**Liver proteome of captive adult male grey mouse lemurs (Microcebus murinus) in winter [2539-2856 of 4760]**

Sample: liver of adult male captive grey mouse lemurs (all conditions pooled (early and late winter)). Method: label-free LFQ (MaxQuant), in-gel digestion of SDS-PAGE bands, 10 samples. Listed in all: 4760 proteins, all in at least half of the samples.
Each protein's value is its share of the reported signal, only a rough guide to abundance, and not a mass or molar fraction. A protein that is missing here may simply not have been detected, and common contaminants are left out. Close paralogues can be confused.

XP_012600568.1 39S ribosomal protein L48, mitochondrial	12 ppm
XP_012614019.1 retinol dehydrogenase 14	12 ppm
XP_012644900.1 cytoskeleton-associated protein 5 isoform X2	12 ppm
XP_012605513.1 exocyst complex component 6B isoform X3	12 ppm, seen in 8 of 10
XP_012629737.1 S-adenosylmethionine synthase	12 ppm
XP_012597397.1 2-acylglycerol O-acyltransferase 1	12 ppm
XP_012602262.1 mitogen-activated protein kinase 14 isoform X1	12 ppm
XP_012622118.1 huntingtin-interacting protein K	12 ppm
XP_012637687.1 density-regulated protein	12 ppm
XP_012646854.1 serine/threonine-protein kinase mTOR isoform X1	12 ppm
XP_012635746.1 protein phosphatase inhibitor 2 isoform X2	12 ppm
XP_012623694.1 beta-hexosaminidase subunit alpha isoform X1	12 ppm
XP_012643091.1 UHRF1-binding protein 1-like isoform X1	12 ppm
XP_012644214.1 DNA ligase 3 isoform X2	12 ppm
XP_020139230.1 endoplasmic reticulum-Golgi intermediate compartment protein 1	12 ppm
XP_012631553.1 cytochrome P450 4A11 isoform X2	12 ppm, seen in 9 of 10
XP_020139162.1 mitochondrial intermembrane space import and assembly protein 40	12 ppm
XP_012644630.1 V-type proton ATPase subunit F	12 ppm
XP_012639987.1 complement component C8 gamma chain	12 ppm
XP_012634930.1 cysteine and histidine-rich domain-containing protein 1	12 ppm
XP_012596981.1 cytochrome c oxidase assembly factor 1 homolog isoform X3	12 ppm
XP_020140279.1 carbonyl reductase	12 ppm
XP_012628609.1 39S ribosomal protein L2, mitochondrial	11 ppm
XP_012591872.1 sperm flagellar protein 2 isoform X5	11 ppm, seen in 8 of 10
XP_012645682.1 myosin-11 isoform X2	11 ppm
XP_012608922.2 SWI/SNF complex subunit SMARCC2 isoform X9	11 ppm
XP_012616207.1 ATP synthase subunit s-like protein	11 ppm
XP_012590911.1 phosphopantothenoylcysteine decarboxylase	11 ppm
XP_012593875.1 methionine aminopeptidase 1	11 ppm
XP_012609776.1 TBC1 domain family member 17	11 ppm
XP_012636772.1 mitotic checkpoint protein BUB3 isoform X2	11 ppm
XP_012640221.1 pirin isoform X2	11 ppm
XP_012599013.1 FAD-linked sulfhydryl oxidase ALR isoform X1	11 ppm
XP_012593118.1 28S ribosomal protein S9, mitochondrial	11 ppm
XP_020145150.1 guanine nucleotide exchange factor VAV2 isoform X2	11 ppm
XP_012603323.1 phosducin-like protein 3	11 ppm
XP_012646319.1 DBIRD complex subunit ZNF326 isoform X1	11 ppm
XP_012609317.1 signal transducer and activator of transcription 2	11 ppm
XP_012592577.1 trafficking protein particle complex subunit 2-like protein isoform X1	11 ppm
XP_012646502.1 autophagy-related protein 2 homolog B isoform X4	11 ppm
XP_012633140.1 heat shock-related 70 kDa protein 2	11 ppm
XP_020142745.1 E3 ubiquitin-protein ligase DTX3L	11 ppm
XP_012629013.1 porphobilinogen deaminase	11 ppm
XP_012618854.1 transcriptional activator protein Pur-beta	11 ppm
XP_020139855.1 UDP-glucuronosyltransferase 2B4-like	11 ppm, seen in 8 of 10
XP_012614733.1 zinc-alpha-2-glycoprotein-like isoform X1	11 ppm
XP_020140207.1 sec1 family domain-containing protein 2 isoform X2	11 ppm
XP_012602521.1 pregnancy zone protein-like isoform X3	11 ppm, seen in 9 of 10
XP_020139390.1 low-density lipoprotein receptor	11 ppm
XP_012603872.1 diphthine methyl ester synthase	11 ppm
XP_012619163.1 AP-3 complex subunit sigma-1 isoform X2	11 ppm
XP_012646890.2 nicotinamide/nicotinic acid mononucleotide adenylyltransferase 1	11 ppm
XP_012593161.1 ras GTPase-activating protein-binding protein 1-like	11 ppm
XP_012593897.1 Golgi phosphoprotein 3 isoform X1	11 ppm
XP_012593458.1 protein FAM107B isoform X2	11 ppm
XP_012596934.1 acyl-coenzyme A thioesterase 1-like	11 ppm
XP_012632819.2 protein farnesyltransferase/geranylgeranyltransferase type-1 subunit alpha	11 ppm
XP_012638680.1 disabled homolog 2 isoform X2	11 ppm
XP_012628070.1 alpha-ketoglutarate-dependent dioxygenase FTO	11 ppm
XP_012646870.1 peroxisomal membrane protein PEX14	11 ppm
XP_020139658.1 ankyrin repeat and SOCS box protein 13	11 ppm
XP_020143397.1 cytochrome P450 2D17-like	11 ppm
XP_012645082.1 mannan-binding lectin serine protease 1 isoform X3	11 ppm
XP_012637331.1 bile salt export pump	11 ppm
XP_012619425.1 developmentally-regulated GTP-binding protein 1	11 ppm
XP_020137782.1	11 ppm
XP_012640698.1 ubiquitin-like modifier-activating enzyme ATG7 isoform X6	11 ppm
XP_020140074.1 protein transport protein Sec24B	11 ppm
XP_012640484.1 fibrinogen-like protein 1	11 ppm
XP_012639321.1 protein CREG1	11 ppm
XP_020137303.1 serine/arginine repetitive matrix protein 2	11 ppm, seen in 9 of 10
XP_012617990.1 prolyl 4-hydroxylase subunit alpha-1 isoform X2	11 ppm
XP_020145321.1 coatomer subunit gamma-2 isoform X2	11 ppm
XP_012619363.1 mitochondrial fission process protein 1	11 ppm
XP_012617061.2 scaffold attachment factor B2 isoform X3	11 ppm
XP_012643684.1 protein ABHD1	11 ppm
XP_020136257.1 protein RRP5 homolog isoform X3	11 ppm
XP_012634709.1 translocation protein SEC62	11 ppm
XP_012598777.1 beta-1-syntrophin-like	11 ppm
XP_012621415.1 39S ribosomal protein L45, mitochondrial isoform X1	11 ppm
XP_020144918.1 riboflavin kinase	11 ppm
XP_012591221.1 N-acetylneuraminate lyase isoform X1	11 ppm
XP_012630103.1 mamu class II histocompatibility antigen, DR alpha chain isoform X2	11 ppm
XP_012597171.1 protein kinase C and casein kinase substrate in neurons protein 2 isoform X7	11 ppm
XP_012598655.1 alpha-N-acetylglucosaminidase	11 ppm
XP_012605214.1 ras-related protein Ral-B	11 ppm
XP_020139642.1 insulin receptor isoform X4	11 ppm
XP_012598075.1 core-binding factor subunit beta isoform X1	10 ppm
XP_012607667.1 programmed cell death protein 10	10 ppm
XP_020142221.1 dnaJ homolog subfamily B member 11 isoform X2	10 ppm
XP_012644635.1 transportin-3 isoform X1	10 ppm
XP_012641729.1 3-oxoacyl-[acyl-carrier-protein] synthase, mitochondrial isoform X1	10 ppm
XP_012613321.1 CCA tRNA nucleotidyltransferase 1, mitochondrial	10 ppm
XP_012632800.1 threonine synthase-like 1	10 ppm
XP_020140681.1 protein diaphanous homolog 2	10 ppm
XP_012598459.1 TP53-regulating kinase	10 ppm
XP_012642410.1 beta-centractin	10 ppm
XP_012630416.1 tubulin-folding cofactor B	10 ppm
XP_012613084.1 glutamine-dependent NAD(+) synthetase isoform X1	10 ppm
XP_012624880.1 protein O-GlcNAcase isoform X1	10 ppm
XP_020145965.1 vacuolar protein-sorting-associated protein 36	10 ppm
XP_012604542.1 transmembrane protein 177	10 ppm
XP_012644690.2 plakophilin-2	10 ppm
XP_012604594.1 ras-related protein M-Ras isoform X1	10 ppm
XP_012630709.1 diphosphoinositol polyphosphate phosphohydrolase 2 isoform X1	10 ppm
XP_012629982.1 U1 small nuclear ribonucleoprotein A isoform X1	10 ppm
XP_012621354.1 E3 ubiquitin-protein ligase MARCH5	10 ppm
XP_020139066.1 interferon regulatory factor 3 isoform X2	10 ppm
XP_012627932.1 RNA-binding Raly-like protein isoform X2	10 ppm
XP_012609557.1 splicing factor 3B subunit 4 isoform X2	10 ppm
XP_012633399.1 multifunctional methyltransferase subunit TRM112-like protein	10 ppm
XP_012646886.2 protein LZIC	10 ppm
XP_012637954.1 coagulation factor IX isoform X1	10 ppm
XP_012613814.1 docosahexaenoic acid omega-hydroxylase CYP4F3 isoform X1	10 ppm
XP_012645945.1 transportin-2 isoform X1	10 ppm
XP_012638222.1 importin subunit alpha-3	10 ppm
XP_012608680.1 myristoylated alanine-rich C-kinase substrate	10 ppm
XP_012593063.1 septin-10 isoform X2	10 ppm
XP_012624630.1 cytoplasmic dynein 1 light intermediate chain 1	10 ppm
XP_012602240.1 U1 small nuclear ribonucleoprotein C	10 ppm
XP_012629920.1 vacuolar protein sorting-associated protein 4B	10 ppm
XP_012641243.1 dnaJ homolog subfamily C member 10	10 ppm
XP_012624128.1 protein HP-25 homolog 2-like	10 ppm
XP_012627899.1 L-fucose kinase isoform X1	10 ppm
XP_012610133.1 dynein light chain roadblock-type 1 isoform X1	10 ppm
XP_012598370.1 acyl-coenzyme A thioesterase 8 isoform X1	10 ppm
XP_012609376.1 RNA-binding protein 47 isoform X2	10 ppm
XP_012644165.1 cleavage and polyadenylation specificity factor subunit 6 isoform X4	10 ppm
XP_012605548.1 dysferlin isoform X21	10 ppm
XP_012619585.1 integrin alpha-M isoform X1	10 ppm
XP_012641429.1 UDP-glucuronosyltransferase 2B4-like	10 ppm, seen in 9 of 10
XP_012595449.1 28S ribosomal protein S28, mitochondrial isoform X1	10 ppm
XP_012637574.1 WD repeat-containing protein 5	10 ppm
XP_012631393.1 ERI1 exoribonuclease 3 isoform X2	9.9 ppm
XP_012591398.2 protein argonaute-2	9.9 ppm
XP_012624622.1 dolichyl-diphosphooligosaccharide--protein glycosyltransferase subunit STT3B isoform X1	9.9 ppm
XP_012593285.1 mitochondrial Rho GTPase 2 isoform X1	9.9 ppm
XP_012598844.1 cell division cycle 5-like protein	9.9 ppm
XP_012605050.1 mitochondrial import inner membrane translocase subunit Tim8 B	9.9 ppm
XP_012619414.1 E3 ubiquitin-protein ligase RNF185	9.9 ppm, seen in 9 of 10
XP_012604609.1 nicastrin isoform X1	9.9 ppm
XP_012626730.1 E3 ubiquitin-protein ligase RNF123 isoform X1	9.9 ppm
XP_012635293.1 splicing factor 3A subunit 3	9.9 ppm
XP_020139389.1 KN motif and ankyrin repeat domain-containing protein 2	9.8 ppm
XP_012615349.1 ubiquitin-protein ligase E3A isoform X1	9.8 ppm
XP_012639485.1 importin-11 isoform X1	9.8 ppm
XP_012593122.1 small integral membrane protein 20	9.8 ppm
XP_012597029.1 casein kinase I isoform X9	9.8 ppm
XP_012593742.1 ERO1-like protein beta isoform X2	9.8 ppm
XP_012630990.2 retinol dehydrogenase 13	9.8 ppm
XP_012596582.1 complement C2 isoform X3	9.8 ppm
XP_012620958.1 vesicle transport protein SEC20 isoform X1	9.8 ppm
XP_012605370.1 selenoprotein H	9.8 ppm
XP_012606062.1 tissue alpha-L-fucosidase	9.7 ppm
XP_012625428.1 Golgi-associated plant pathogenesis-related protein 1	9.7 ppm
XP_012627794.1 m7GpppX diphosphatase isoform X1	9.7 ppm
XP_012639022.1 kinesin-1 heavy chain-like	9.7 ppm
XP_012598952.1 insulin-like growth factor-binding protein complex acid labile subunit	9.7 ppm
XP_012644340.1 DNA polymerase subunit gamma-1	9.7 ppm
XP_020135975.1 U5 small nuclear ribonucleoprotein 40 kDa protein	9.7 ppm
XP_012631792.1 translation initiation factor eIF-2B subunit gamma	9.6 ppm
XP_012595012.1 GTPase KRas isoform X3	9.6 ppm
XP_012620374.1 galectin-related protein	9.6 ppm
XP_012596780.1 protein numb homolog isoform X6	9.6 ppm
XP_012601102.2 THO complex subunit 2 isoform X6	9.6 ppm
XP_012639346.1 dermatopontin	9.6 ppm
XP_012591777.1 guanine nucleotide-binding protein-like 1 isoform X1	9.6 ppm
XP_012606584.1 double-strand-break repair protein rad21 homolog isoform X1	9.6 ppm
XP_020141467.1 protein arginine N-methyltransferase 5 isoform X1	9.5 ppm
XP_012619698.1 transcription elongation factor SPT4 isoform X1	9.5 ppm
XP_012638720.1 28S ribosomal protein S27, mitochondrial	9.5 ppm
XP_020143752.1 E3 ubiquitin-protein ligase TRIP12 isoform X18	9.5 ppm
XP_012617035.1 RNA-binding protein Musashi homolog 2 isoform X12	9.5 ppm
XP_012611435.1 DDB1- and CUL4-associated factor 11 isoform X1	9.5 ppm
XP_012596505.1 protein PRRC2A isoform X2	9.5 ppm
XP_012636075.1 tumor susceptibility gene 101 protein isoform X1	9.5 ppm
XP_012597910.1 proteasome subunit beta type-10 isoform X1	9.5 ppm
XP_012606195.1 dnaJ homolog subfamily C member 8	9.4 ppm
XP_020145127.1 nuclear pore complex protein Nup214	9.4 ppm
XP_020136421.1 replication protein A 70 kDa DNA-binding subunit isoform X1	9.4 ppm
XP_012637519.1 DNL-type zinc finger protein	9.3 ppm
XP_012644565.1 ADP-ribosylation factor 5	9.3 ppm
XP_012624501.1 nuclear cap-binding protein subunit 1 isoform X1	9.3 ppm
XP_012636341.1 PAX3- and PAX7-binding protein 1 isoform X2	9.3 ppm, seen in 9 of 10
XP_012632811.1 zinc phosphodiesterase ELAC protein 2 isoform X4	9.3 ppm
XP_012629535.1 tyrosine-protein kinase Lyn isoform X2	9.3 ppm
XP_012641785.1 gastrotropin	9.3 ppm, seen in 9 of 10
XP_012602428.1 peroxisomal N(1)-acetyl-spermine/spermidine oxidase isoform X2	9.3 ppm
XP_012612983.1 protein phosphatase Slingshot homolog 3 isoform X2	9.3 ppm
XP_020145690.1 ribosome-releasing factor 2, mitochondrial isoform X2	9.3 ppm
XP_012646212.1 syntaxin-binding protein 2	9.3 ppm
XP_020140829.1 PI-PLC X domain-containing protein 1	9.3 ppm
XP_012632394.1 serum deprivation-response protein	9.2 ppm
XP_012595824.1 protein PRRC1	9.2 ppm
XP_012643344.1 chromobox protein homolog 1	9.2 ppm
XP_020137417.1 pre-mRNA-processing factor 6	9.2 ppm
XP_020138003.1 pterin-4-alpha-carbinolamine dehydratase 2	9.2 ppm
XP_012618109.1 hexokinase-1 isoform X2	9.2 ppm
XP_012645140.1 vacuolar-sorting protein SNF8 isoform X1	9.2 ppm
XP_012606393.2 60S ribosomal protein L29	9.2 ppm
XP_012594601.1 protein FAM45A isoform X2	9.1 ppm
XP_012632134.1 phosphatidylinositol 4-kinase alpha isoform X1	9.1 ppm
XP_012592494.1 phosphoglucomutase-like protein 5	9.1 ppm
XP_012640577.1 complement component C8 beta chain	9.1 ppm
XP_012596033.1 transcription elongation factor SPT6	9.1 ppm
XP_020145640.1 threonine--tRNA ligase, cytoplasmic-like	9.1 ppm
XP_012593403.1 myosin phosphatase Rho-interacting protein isoform X12	9.1 ppm
XP_012612098.1 2-5-oligoadenylate synthase-like protein	9.1 ppm
XP_012600623.1 ras-related protein Rab-38	9.1 ppm
XP_012639547.1 neurolysin, mitochondrial isoform X1	9.1 ppm
XP_012625049.1 NAD-dependent protein deacetylase sirtuin-3, mitochondrial isoform X1	9.1 ppm
XP_012604697.1 serine/threonine-protein kinase N2 isoform X2	9.1 ppm
XP_012601899.1 synaptophysin-like protein 1	9 ppm
XP_012618737.1 tensin-2 isoform X3	9 ppm
XP_012596915.2 nuclear receptor 2C2-associated protein	9 ppm
XP_012628604.1 cullin-7 isoform X4	9 ppm
XP_012594883.1 HBS1-like protein	9 ppm
XP_012640266.1 trafficking protein particle complex subunit 2	9 ppm
XP_012626694.1 ubiquitin carboxyl-terminal hydrolase 19 isoform X7	9 ppm
XP_020141569.1 E3 ubiquitin-protein ligase UBR1	9 ppm
XP_020144882.1 dedicator of cytokinesis protein 8 isoform X2	8.9 ppm
XP_012641385.1 G-rich sequence factor 1 isoform X2	8.9 ppm
XP_012597174.1 40S ribosomal protein S4, X isoform-like	8.9 ppm, seen in 9 of 10
XP_012625337.1 unconventional myosin-Vb isoform X3	8.9 ppm
XP_012612073.1 ankyrin repeat domain-containing protein 13A	8.9 ppm
XP_012611220.1 nuclear pore complex protein Nup93 isoform X1	8.9 ppm
XP_012633672.1 UBX domain-containing protein 1 isoform X3	8.9 ppm
XP_020143323.1 la-related protein 4, partial	8.9 ppm
XP_012627524.1 neutrophil gelatinase-associated lipocalin	8.9 ppm
XP_012617523.1 neural Wiskott-Aldrich syndrome protein	8.9 ppm
XP_012636981.1 clathrin light chain B isoform X2	8.9 ppm
XP_012598048.1 tumor necrosis factor receptor type 1-associated DEATH domain protein	8.9 ppm
XP_020137969.1 microtubule-associated protein RP/EB family member 2 isoform X5	8.8 ppm
XP_012620346.1 EH domain-binding protein 1 isoform X8	8.8 ppm
XP_012604100.1 palmdelphin	8.8 ppm
XP_012629723.1 macrophage-capping protein	8.8 ppm
XP_012623766.1 copper homeostasis protein cutC homolog isoform X1	8.8 ppm
XP_020143637.1 uncharacterized protein C2orf72 homolog	8.8 ppm
XP_012614172.1 pleckstrin homology domain-containing family O member 2	8.8 ppm
XP_012618356.2 renalase isoform X1	8.8 ppm
XP_012597743.1 55 kDa erythrocyte membrane protein	8.8 ppm
XP_012627985.2 gamma-aminobutyric acid receptor-associated protein-like 2	8.8 ppm
XP_012602230.1 diphosphoinositol polyphosphate phosphohydrolase 1	8.8 ppm
XP_012627006.1 signal peptidase complex subunit 1	8.8 ppm
XP_012628472.1 uridine-cytidine kinase-like 1 isoform X5	8.7 ppm
XP_012601662.1 protein FAM210A	8.7 ppm
XP_012612621.1 pyruvate dehydrogenase kinase, isozyme 4	8.7 ppm
XP_012603206.1 cat eye syndrome critical region protein 5 isoform X1	8.7 ppm
XP_012615927.1 complement C1s subcomponent	8.7 ppm
XP_012646706.1 SNARE-associated protein Snapin isoform X1	8.7 ppm
XP_012590787.1 retinal rod rhodopsin-sensitive cGMP 3,5-cyclic phosphodiesterase subunit delta isoform X1	8.7 ppm
XP_012602340.2 dynein heavy chain 8, axonemal	8.7 ppm
XP_012602863.1 ATP-binding cassette sub-family A member 6 isoform X2	8.7 ppm
XP_020137127.1 CDP-diacylglycerol--inositol 3-phosphatidyltransferase isoform X1	8.7 ppm
XP_012600525.1 caseinolytic peptidase B protein homolog isoform X4	8.7 ppm
XP_012625165.1 ras-related GTP-binding protein A	8.6 ppm
XP_012634248.1 small ubiquitin-related modifier 2	8.6 ppm
XP_012625081.1 multiple PDZ domain protein isoform X7	8.6 ppm
XP_012613772.1 ATP-dependent RNA helicase DDX39A	8.6 ppm
XP_012613571.1 ankycorbin isoform X4	8.6 ppm
XP_020146003.1 28S ribosomal protein S31, mitochondrial	8.6 ppm
XP_012636178.2 ras-related protein R-Ras2	8.6 ppm
XP_012611479.1 protein KHNYN	8.6 ppm
XP_012617220.2 protein FAM114A2	8.6 ppm
XP_012631712.1 cytochrome c oxidase assembly factor 7 isoform X2	8.5 ppm
XP_012604346.1 steroid receptor RNA activator 1 isoform X7	8.5 ppm
XP_012631523.1 cytochrome b-c1 complex subunit 6, mitochondrial isoform X2	8.5 ppm, seen in 9 of 10
XP_012640948.2 L-lactate dehydrogenase B chain	8.5 ppm
XP_020143717.1 PERQ amino acid-rich with GYF domain-containing protein 2 isoform X4	8.5 ppm
XP_012633258.2 putative glutathione-specific gamma-glutamylcyclotransferase 2	8.5 ppm
XP_012622927.1 extracellular matrix protein 1	8.5 ppm
XP_012644104.1 MOB kinase activator 1A isoform X1	8.4 ppm
XP_012602595.1 mimecan	8.4 ppm
XP_012637113.1 serine/threonine-protein phosphatase 2A 56 kDa regulatory subunit alpha isoform	8.4 ppm
XP_012610665.1 UPF0687 protein C20orf27 homolog isoform X2	8.4 ppm
XP_012615344.1 AP-3 complex subunit mu-1	8.4 ppm
XP_012645015.2 selenoprotein O isoform X1	8.4 ppm
XP_012605585.1 calcineurin subunit B type 1 isoform X2	8.4 ppm
XP_012619033.1 UPF0160 protein MYG1, mitochondrial	8.4 ppm
XP_012609378.1 sister chromatid cohesion protein PDS5 homolog A isoform X2	8.4 ppm
XP_012622335.1 sorbin and SH3 domain-containing protein 1 isoform X44	8.4 ppm
XP_012630612.2 rhophilin-2 isoform X1	8.3 ppm
XP_012633613.1 UPF0696 protein C11orf68 homolog isoform X2	8.3 ppm
XP_012610986.1 gamma-aminobutyric acid receptor-associated protein-like 1	8.3 ppm
XP_012599131.1 N-acetylglucosamine-6-phosphate deacetylase	8.3 ppm
XP_020139163.1 transmembrane protein 43	8.2 ppm
XP_012592527.1 BTB/POZ domain-containing protein KCTD12	8.2 ppm
XP_012633363.1 1-phosphatidylinositol 4,5-bisphosphate phosphodiesterase beta-3	8.2 ppm
XP_012594172.1 protein Hikeshi	8.2 ppm
XP_012628204.1 DCC-interacting protein 13-beta isoform X2	8.2 ppm
XP_012598305.1 sulfotransferase 1C2 isoform X1	8.2 ppm
XP_012632975.1 carbonic anhydrase 4 isoform X2	8.2 ppm
XP_012619199.1 colorectal mutant cancer protein isoform X3	8.2 ppm, seen in 9 of 10
XP_012634306.1 39S ribosomal protein L38, mitochondrial	8.2 ppm
XP_012644704.1 tyrosine--tRNA ligase, mitochondrial	8.1 ppm
XP_012596120.1 esterase OVCA2	8.1 ppm
XP_012598729.1 proteasome activator complex subunit 3 isoform X2	8.1 ppm
XP_012646255.1 ceramide synthase 4 isoform X1	8.1 ppm
XP_012646716.1 protein S100-A4	8.1 ppm
XP_012617442.1 cytochrome c oxidase assembly protein COX14	8.1 ppm
XP_012646218.1 C-type lectin domain family 4 member G	8.1 ppm
XP_012623926.1 GDP-mannose 4,6 dehydratase isoform X1	8.1 ppm
XP_012594945.1 kelch-like protein 42	8 ppm
XP_012642154.1 nucleolar transcription factor 1 isoform X3	8 ppm
XP_012597682.1 serine/threonine-protein kinase Nek9 isoform X2	8 ppm
XP_012632735.1 ketosamine-3-kinase isoform X1	8 ppm
XP_020138226.1 protein VAC14 homolog isoform X2	8 ppm
XP_012636983.1 HIG1 domain family member 2A, mitochondrial	8 ppm
XP_012592807.1 hepatocyte growth factor activator isoform X3	8 ppm
XP_012629562.1 exosome complex exonuclease RRP44 isoform X1	8 ppm
XP_012613186.1 EF-hand calcium-binding domain-containing protein 6 isoform X4	8 ppm
XP_012602611.1 caspase recruitment domain-containing protein 19 isoform X4	8 ppm
XP_012640414.1 cytosolic Fe-S cluster assembly factor NUBP1 isoform X1	8 ppm
XP_012597149.1 X-ray repair cross-complementing protein 6	7.9 ppm
XP_012602925.1 guanine nucleotide-binding protein subunit alpha-13	7.9 ppm
XP_012623187.1 exosome complex component CSL4	7.9 ppm
XP_012621232.1 keratin, type I cytoskeletal 19	7.9 ppm
XP_012600311.1 protein phosphatase methylesterase 1	7.9 ppm